## Membrane-enriched proteome of wild-type Francisella tularensis subsp. novicida U112 grown at 18 °C (1 to 362 of 1086)

Wild-type Francisella tularensis subsp. novicida U112 was grown to log phase at 18 °C in tryptic soy broth with cysteine. Cells were sonicated, unbroken cells were removed, and the envelope fraction was collected by high-speed centrifugation before digestion and label-free mass spectrometry. This is a crude membrane pellet rather than purified inner or outer membrane.

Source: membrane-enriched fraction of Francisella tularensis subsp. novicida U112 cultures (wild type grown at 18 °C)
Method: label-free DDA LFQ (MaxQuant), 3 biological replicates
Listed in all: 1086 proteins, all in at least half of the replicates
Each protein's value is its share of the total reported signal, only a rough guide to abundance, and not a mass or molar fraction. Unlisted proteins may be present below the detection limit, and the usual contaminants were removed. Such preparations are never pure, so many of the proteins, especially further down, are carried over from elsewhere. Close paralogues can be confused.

Gene name	Description	Abundance (%)
atpD	ATP synthase subunit beta	5.8
atpA	ATP synthase subunit alpha	3.9
rpsA	30S ribosomal protein S1	2.3
FTN_0771	Protein-disulfide isomerase	2.1
acnA	Aconitate hydratase	2.1
FTN_0427	Uncharacterized protein	2.1
sdhB	Succinate dehydrogenase iron-sulfur subunit	1.6
sdhA	Succinate dehydrogenase flavoprotein subunit	1.4
rne	Ribonuclease E	1.4
fopA	OmpA family protein	1.4
tuf	Elongation factor Tu	1.4
rpsC	Small ribosomal subunit protein uS3	1.3
rplC	Large ribosomal subunit protein uL3	1.2
pnp	Polyribonucleotide nucleotidyltransferase	1.2
rplA	Large ribosomal subunit protein uL1	1.2
rpsB	Small ribosomal subunit protein uS2	1.2
rplP	Large ribosomal subunit protein uL16	1.2
rplI	Large ribosomal subunit protein bL9	1.2
atpF	ATP synthase subunit b	1.1
rpsG	Small ribosomal subunit protein uS7	1.1
FTN_0772	Peptidyl-prolyl cis-trans isomerase FKBP-type N-terminal domain-containing protein	1.1
rplB	Large ribosomal subunit protein uL2	1.1
atpG	ATP synthase gamma chain	1.1
rpsD	Small ribosomal subunit protein uS4	1
rplQ	Large ribosomal subunit protein bL17	1
FTN_0714	PKD/Chitinase domain-containing protein	0.92
rpsE	Small ribosomal subunit protein uS5	0.85
rplJ	Large ribosomal subunit protein uL10	0.85
rpsM	Small ribosomal subunit protein uS13	0.85
yajC	Preprotein translocase family protein	0.79
rplE	Large ribosomal subunit protein uL5	0.78
rpsH	Small ribosomal subunit protein uS8	0.74
accA	Acetyl-coenzyme A carboxylase carboxyl transferase subunit alpha	0.74
rplK	Large ribosomal subunit protein uL11	0.74
rplL	Large ribosomal subunit protein bL12	0.72
aceE	Pyruvate dehydrogenase E1 component	0.71
pal	Peptidoglycan-associated lipoprotein, OmpA family	0.67
rplM	Large ribosomal subunit protein uL13	0.66
hupB	DNA-binding protein HU-beta	0.63
rplF	Large ribosomal subunit protein uL6	0.61
hflB	ATP-dependent zinc metalloprotease FtsH	0.61
rplS	Large ribosomal subunit protein bL19	0.61
msbA	Lipid A export ATP-binding/permease protein MsbA	0.6
atpH	ATP synthase subunit delta	0.59
rplO	Large ribosomal subunit protein uL15	0.55
FTN_1101	Uncharacterized protein	0.53
nuoD	NADH-quinone oxidoreductase subunit D	0.53
deaD	ATP-dependent RNA helicase DeaD	0.52
rpsI	30S ribosomal protein S9	0.52
nuoG	NADH-quinone oxidoreductase	0.52
ftsZ	Cell division protein FtsZ	0.51
rplX	Large ribosomal subunit protein uL24	0.49
rpsQ	Small ribosomal subunit protein uS17	0.47
rpmB	Large ribosomal subunit protein bL28	0.46
rplN	Large ribosomal subunit protein uL14	0.46
rplR	Large ribosomal subunit protein uL18	0.45
lpxA	Acyl-[acyl-carrier-protein]--UDP-N-acetylglucosamine O-acyltransferase	0.44
rplW	Large ribosomal subunit protein uL23	0.44
rpsK	Small ribosomal subunit protein uS11	0.44
rpsF	Small ribosomal subunit protein bS6	0.43
putA	Bifunctional protein PutA	0.43
FTN_1261	Uncharacterized protein	0.43
fusA	Elongation factor G	0.42
rpsJ	Small ribosomal subunit protein uS10	0.39
tig	Trigger factor	0.38
rplY	Large ribosomal subunit protein bL25	0.38
FTN_1734	Uncharacterized protein	0.37
nuoF	NADH-quinone oxidoreductase subunit F	0.37
accD	Acetyl-coenzyme A carboxylase carboxyl transferase subunit beta	0.35
rplT	Large ribosomal subunit protein bL20	0.35
FTN_0595	Uncharacterized protein	0.34
atpC	ATP synthase epsilon chain	0.33
rpmD	Large ribosomal subunit protein uL30	0.33
FTN_1093	Uncharacterized protein	0.32
glpD	Glycerol-3-phosphate dehydrogenase	0.31
eno	Enolase	0.31
rpoC	DNA-directed RNA polymerase subunit beta'	0.31
infB	Translation initiation factor IF-2	0.31
aceF	Acetyltransferase component of pyruvate dehydrogenase complex	0.31
FTN_0119	Uncharacterized protein	0.3
feoB	Ferrous iron transport protein B	0.3
FTN_0921	Peptidyl-prolyl cis-trans isomerase	0.3
yidC	Membrane protein insertase YidC	0.29
rpsP	Small ribosomal subunit protein bS16	0.29
FTN_0157	Uncharacterized protein	0.29
rpoB	DNA-directed RNA polymerase subunit beta	0.29
FTN_0183	Manganese/Zinc/Iron chelate uptake transporter family protein	0.28
fadE	Acyl-CoA dehydrogenase	0.28
minD	Site-determining protein	0.28
uspA	Universal stress protein	0.27
hfq	RNA-binding protein Hfq	0.27
FTN_1433	Uncharacterized protein	0.26
rpsL	Small ribosomal subunit protein uS12	0.26
rpsO	Small ribosomal subunit protein uS15	0.26
FTN_0120	Rhodanese-related sulfurtransferase	0.26
hflC	Protein HflC	0.26
FTN_1564	Fatty acid desaturase	0.23
plsX	Phosphate acyltransferase	0.22
acpP	Acyl carrier protein	0.21
hflK	Protein HflK	0.21
FTN_0545	Glycosyl transferase, group 2	0.21
rpsS	Small ribosomal subunit protein uS19	0.2
metN	Methionine import ATP-binding protein MetN	0.2
rplD	Large ribosomal subunit protein uL4	0.2
sohB	Peptidase family S49 protein	0.19
pepO	M13 family metallopeptidase	0.19
lpxD	UDP-3-O-acylglucosamine N-acyltransferase	0.18
FTN_0861	Aminotransferase class I/classII large domain-containing protein	0.18
secD	Protein translocase subunit SecD	0.18
rpsR	Small ribosomal subunit protein bS18	0.18
FTN_1405	ATP-binding cassette (ABC) superfamily protein	0.17
fabl	Enoyl-[acyl-carrier-protein] reductase	0.17
FTN_1157	GTP binding translational elongation factor Tu and G family protein	0.17
rpmI	Large ribosomal subunit protein bL35	0.17
rpsT	Small ribosomal subunit protein bS20	0.17
nuoC	NADH-quinone oxidoreductase subunit C	0.17
FTN_1451	Uncharacterized protein	0.17
FTN_0346	OmpA family protein	0.16
rpmF	Large ribosomal subunit protein bL32	0.16
rpmE	Large ribosomal subunit protein bL31	0.16
FTN_0907	D-alanyl-D-alanine carboxypeptidase	0.16
cyoB	Cytochrome bo terminal oxidase subunit I	0.16
kdpB	Potassium-transporting ATPase ATP-binding subunit	0.16
trpC	Multifunctional fusion protein	0.15
FTN_0340	Uncharacterized protein	0.15
FTN_0436	Lipolytic enzyme	0.15
gyrB	DNA gyrase subunit B	0.15
cydA	Cytochrome bd-I terminal oxidase subunit I	0.15
lpdA	Dihydrolipoyl dehydrogenase	0.15
capB	Capsule biosynthesis protein CapB	0.14
rpsN	Small ribosomal subunit protein uS14	0.14
FTN_0973	Peroxiredoxin of the AhpC/TSA family	0.14
sdhC	Succinate dehydrogenase, cytochrome b556	0.13
der	GTPase Der	0.13
ftsK	Cell division protein FtsK	0.13
lon	Lon protease	0.13
secA	Protein translocase subunit SecA	0.13
accC	Biotin carboxylase	0.13
FTN_1143	4Fe-4S ferredoxin, FAD dependent	0.12
gltB	Glutamate synthase domain 2	0.12
FTN_0109	Uncharacterized protein	0.12
pdpB	Uncharacterized protein	0.12
FTN_0831	ATP-dependent RNA helicase	0.12
FTN_0275	Uncharacterized protein	0.12
dnaK	Chaperone protein DnaK	0.12
FTN_1001	Thiol:disulfide interchange protein	0.12
FTN_1296	Sigma54 modulation protein	0.12
dnaJ	Chaperone protein DnaJ	0.12
FTN_0141	ABC transporter, ATP-binding protein	0.12
FTN_0565	Uncharacterized protein	0.12
gyrA	DNA gyrase subunit A	0.12
FTN_1609	Membrane fusion protein	0.11
hslU	ATP-dependent protease ATPase subunit HslU	0.11
FTN_1749	Acyltransferase	0.11
fbaA	Fructose-1,6-bisphosphate aldolase	0.11
tolQ	Group A colicin translocation tolQ protein	0.11
FTN_0925	Uncharacterized protein	0.11
groEL	Chaperonin GroEL	0.11
FTN_0649	4Fe-4S ferredoxin, FAD dependent	0.11
FTN_0428	Uncharacterized protein	0.11
FTN_0720	Transcriptional regulator, IclR family	0.11
iglB	Intracellular growth locus protein B	0.1
FTN_0071	LPS fatty acid acyltransferase	0.1
FTN_1053	Uncharacterized protein	0.1
rsuA	Pseudouridine synthase	0.1
gapA	Glyceraldehyde-3-phosphate dehydrogenase	0.1
tolB	Tol-Pal system protein TolB	0.1
rpmA	Large ribosomal subunit protein bL27	0.098
FTN_0833	UPF0145 protein FTN_0833	0.097
ubiB	Probable protein kinase UbiB	0.097
gshB	Glutathione synthetase	0.095
FTN_1272	Proton-dependent oligopeptide transporter (POT) family protein, di-or tripeptide:H+ symporter	0.095
rnr	Ribonuclease R	0.094
FTN_1448	Uncharacterized protein	0.093
lpcC	Glycosyl transferase, group 1	0.093
cspC	Cold shock protein, DNA-binding	0.093
potG	Spermidine/putrescine import ATP-binding protein PotA	0.092
rplU	Large ribosomal subunit protein bL21	0.091
secF	Protein-export membrane protein SecF	0.091
FTN_1074	X-prolyl aminopeptidase 2	0.09
FTN_0444	Uncharacterized protein	0.09
FTN_1449	Penicillin-binding protein activator LpoB	0.09
FTN_1346	Inositol-1-monophosphatase	0.089
lepB	Signal peptidase I	0.088
FTN_1199	Uncharacterized protein	0.088
oppA	ABC-type oligopeptide transport system, periplasmic component	0.088
FTN_1610	RND efflux transporter, AcrB/AcrD/AcrF family	0.087
FTN_1044	Threonine synthase	0.086
gdhA	Glutamate dehydrogenase	0.084
rpoA2	DNA-directed RNA polymerase subunit alpha 2	0.083
FTN_1693	ATP-binding cassette (ABC) superfamily protein	0.081
rho	Transcription termination factor Rho	0.081
FTN_1465	Two-component response regulator	0.081
sucC	Succinate--CoA ligase [ADP-forming] subunit beta	0.081
FTN_0430	Type IV secretion system putative lipoprotein virB7	0.08
FTN_1210	Ribokinase, pfkB family	0.08
sucB	Dihydrolipoyllysine-residue succinyltransferase component of 2-oxoglutarate dehydrogenase complex	0.079
sucD	Succinate--CoA ligase	0.079
recA	Protein RecA	0.079
FTN_1617	Two-component regulator, sensor histidine kinase	0.079
kdpD	Two component regulator, sensor histidine kinase kdpD	0.079
rpoA1	DNA-directed RNA polymerase subunit alpha 1	0.078
mdh	Malate dehydrogenase	0.077
pyk	Pyruvate kinase	0.077
ilvC	Ketol-acid reductoisomerase (NADP(+))	0.077
wbtA	dTDP-glucose 4,6-dehydratase	0.077
cphA	Cyanophycin synthetase	0.076
FTN_0855	Uncharacterized protein	0.075
FTN_1547	Ancillary SecYEG translocon subunit	0.075
FTN_0900	Uncharacterized protein	0.075
FTN_1476	Cell division protein ZipA	0.074
FTN_0033	chorismate mutase	0.074
FTN_0960	Methylamine utilization protein MauE	0.073
ftsA	Cell division protein FtsA	0.073
FTN_0910	Sugar:cation symporter family protein	0.072
nuoB	NADH-quinone oxidoreductase subunit B	0.072
clpB	Chaperone protein ClpB	0.072
clpX	ATP-dependent Clp protease ATP-binding subunit ClpX	0.071
nusG	Transcription termination/antitermination protein NusG	0.071
fabF	3-oxoacyl-[acyl-carrier-protein] synthase 2	0.071
secY	Protein translocase subunit SecY	0.07
aroG	Phospho-2-dehydro-3-deoxyheptonate aldolase	0.07
tsf	Elongation factor Ts	0.07
appC	Cytochrome bd-II terminal oxidase subunit I	0.069
nuoI	NADH-quinone oxidoreductase subunit I	0.069
ffh	Signal recognition particle protein	0.069
accB	Biotin carboxyl carrier protein of acetyl-CoA carboxylase	0.068
oppD	Peptide/opine/nickel uptake transporter (PepT) family protein	0.068
lolD	Lipoprotein-releasing system ATP-binding protein LolD	0.067
FTN_1372	Uncharacterized protein	0.067
galP2	Galactose-proton symporter, major facilitator superfamily (MFS) transport protein	0.065
glpK	Glycerol kinase	0.065
FTN_0282	Uncharacterized protein	0.065
nusA	Transcription termination/antitermination protein NusA	0.064
FTN_0191	Polar amino acid uptake transporter	0.064
lpxB	Lipid-A-disaccharide synthase	0.062
rpoD	RNA polymerase sigma factor RpoD	0.061
aroK	Shikimate kinase	0.061
glpT	Glycerol-3-phosphate transporter	0.06
uvrA	UvrABC system protein A	0.059
FTN_1447	Uncharacterized protein	0.059
galP1	Galactose-proton symporter, major facilitator superfamily (MFS) transport protein	0.058
FTN_1276	Membrane fusion protein	0.057
fimV	Type IV pili, pilus assembly protein	0.056
FTN_0832	Proton-dependent oligopeptide transporter (POT) family protein, di-or tripeptide:H+ symporter	0.054
FTN_1018	Aldolase/adducin class II family protein	0.054
ugpQ	Glycerophosphoryl diester phosphodiesterase	0.053
pilC	Type IV pili polytopic inner membrane protein	0.053
leuC	3-isopropylmalate dehydratase large subunit	0.052
FTN_0040	Uncharacterized protein	0.052
potF	Putrescine-binding periplasmic protein	0.052
FTN_1024	RmuC family protein	0.052
oppF	Peptide/opine/nickel uptake transporter (PepT) family protein	0.052
nuoE	NADH dehydrogenase I, E subunit	0.051
FTN_1268	Uncharacterized protein	0.051
engB	Probable GTP-binding protein EngB	0.05
rlmL	Ribosomal RNA large subunit methyltransferase K/L	0.05
FTN_0391	LemA-like protein	0.05
FTN_0292	Uncharacterized protein	0.049
FTN_0872	Small conductance mechanosensitive ion channel (MscS) family protein	0.049
FTN_1692	Membrane fusion protein	0.049
FTN_0072	LPS fatty acid acyltransferase	0.048
ubiE	Ubiquinone/menaquinone biosynthesis C-methyltransferase UbiE	0.047
yhbG	ABC transporter, ATP-binding protein	0.047
FTN_1267	ATP-binding Cassette (ABC) superfamily protein	0.047
lepA	Elongation factor 4	0.046
kdtA	3-deoxy-D-manno-octulosonic acid transferase	0.046
lptD	LPS-assembly protein LptD	0.046
FTN_1371	Uncharacterized protein	0.045
pcp	Pyrrolidone-carboxylate peptidase	0.045
obg	GTPase Obg	0.045
htpG	Chaperone protein HtpG	0.044
sucA	2-oxoglutarate dehydrogenase complex, E1 component, 2-oxoglutarate decarboxylase	0.044
lysU	Lysine--tRNA ligase	0.043
FTN_0917	Serine-type D-Ala-D-Ala carboxypeptidase	0.042
nuoA	NADH-quinone oxidoreductase subunit A	0.042
icd	Isocitrate dehydrogenase	0.042
FTN_1109	Rhodanese-like family protein	0.042
ostA2	LPS-assembly protein LptD	0.041
FTN_0990	4Fe-4S ferredoxin, FAD dependent	0.041
FTN_0998	Potassium channel protein	0.041
FTN_0410	Aminotransferase	0.041
FTN_0559	Chaperone SurA	0.04
FTN_1535	Short chain dehydrogenase	0.04
rpmC	Large ribosomal subunit protein uL29	0.04
FTN_0856	Thioredoxin	0.04
wbtN	Glycosyl transferase, group 1	0.039
cphB	Cyanophycinase	0.039
pilP	Type IV pili periplasmic component	0.039
FTN_0718	Membrane fusion protein	0.039
ppiC	Peptidylprolyl isomerase	0.039
FTN_0429	Uncharacterized protein	0.038
ndk	Nucleoside diphosphate kinase	0.038
FTN_0091	Uncharacterized protein	0.038
aroC	Chorismate synthase	0.038
proQ	RNA chaperone ProQ	0.037
FTN_1175	Uncharacterized protein	0.037
FTN_0893	Uncharacterized protein	0.037
topA	DNA topoisomerase 1	0.037
FTN_0604	AMP-binding protein	0.037
plsY	Glycerol-3-phosphate acyltransferase	0.036
ilvB	Acetolactate synthase	0.036
prfC	Peptide chain release factor 3	0.036
rplV	Large ribosomal subunit protein uL22	0.035
udk	Uridine kinase	0.035
parB	Chromosome partition protein B	0.035
ndh	NADH dehydrogenase	0.035
FTN_0182	ATP-binding cassette (ABC) superfamily protein	0.034
infC	Translation initiation factor IF-3	0.034
pcm	Protein-L-isoaspartate O-methyltransferase	0.034
miaB	tRNA-2-methylthio-N(6)-dimethylallyladenosine synthase	0.034
FTN_1151	Uncharacterized protein	0.033
cydD	ABC-type transport ATP-binding protein CydD	0.033
FTN_1750	Acyltransferase	0.033
nrdA	Ribonucleoside-diphosphate reductase	0.032
slt	Soluble lytic murein transglycosylase	0.032
glyA	Serine hydroxymethyltransferase	0.031
fabG	Beta-ketoacyl-ACP reductase	0.031
katG	Catalase-peroxidase	0.031
prfA	Peptide chain release factor 1	0.031
asnB	Asparagine synthase	0.03
wbtH	Glutamine amidotransferase/asparagine synthase	0.03
pdxS	Pyridoxal 5'-phosphate synthase subunit PdxS	0.03
FTN_0502	ABC transporter, involved in lipoprotein release, permease component	0.03
glnA	Glutamine synthetase	0.03
dnaA	Chromosomal replication initiator protein DnaA	0.03
FTN_0597	Protein-disulfide isomerase	0.03
FTN_1367	Uncharacterized protein	0.029
FTN_1522	Subunit of DnaJ/DnaK/GrpE: chaperone with DnaK heat shock protein	0.029
tktA	Transketolase	0.029
frgA	Siderophore biosynthesis protein	0.029
cspA	Cold shock protein, DNA-binding	0.029
FTN_0300	Glycosyl transferase, group 2	0.029
FTN_1644	Uncharacterized protein	0.028
FTN_1442	Uncharacterized protein	0.028
pilV	Type IV pili, pilus assembly protein	0.028
FTN_0777	Uncharacterized protein	0.028
pilM	Type IV pili, pilus assembly protein	0.027
FTN_0728	Predicted Co/Zn/Cd cation transporter	0.026
thrS	Threonine--tRNA ligase	0.026
pepA	Probable cytosol aminopeptidase	0.026
pilF	Type IV pili, pilus assembly protein	0.026
FTN_1079	Sugar porter (SP) family	0.026
psd	Phosphatidylserine decarboxylase proenzyme	0.026
cyoA	Ubiquinol oxidase subunit 2	0.026
FTN_0131	Uncharacterized protein	0.025
efp	Elongation factor P	0.025
wbtD	Glycosyl transferase, group 1	0.025
parC	DNA topoisomerase 4 subunit A	0.025
dnaN	Beta sliding clamp	0.025
FTN_0104	Phosphoheptose isomerase	0.025
gltA	Citrate synthase	0.025
FTN_1415	Thioredoxin	0.025
rsfS	Ribosomal silencing factor RsfS	0.024
bfr	Bacterioferritin	0.024
ychF	Ribosome-binding ATPase YchF	0.024
fabH	3-oxoacyl-[acyl-carrier-protein] synthase 3	0.024
FTN_1064	PhoH family protein, putative ATPase	0.024
trkA	Trk system potassium uptake protein TrkA	0.024
FTN_1709	Amino acid-polyamine-organocation (APC) superfamily protein	0.023
FTN_1277	Outer membrane efflux protein	0.023
FTN_0463	Uncharacterized protein	0.023

ATP synthase subunits lead the list, and succinate dehydrogenase and NADH-quinone oxidoreductase subunits are also present, alongside the outer membrane proteins FopA and Pal and the lipid A exporter MsbA. The many ribosomal proteins reflect ribosomes that sediment with membranes at this speed, so the fraction is enriched for membranes but not pure.